## F1MLW8 – Uncharacterized protein in Bos taurus

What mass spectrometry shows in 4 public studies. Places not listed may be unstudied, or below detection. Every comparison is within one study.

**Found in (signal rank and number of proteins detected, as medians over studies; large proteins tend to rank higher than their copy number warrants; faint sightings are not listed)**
testis — rank 300 of 4400 (1 study)
vitreous humor — rank 470 of 1200 (1 study)
cumulus cells — rank 660 of 2100 (1 study)
anterior pituitary — rank 2000 of 3800 (1 study)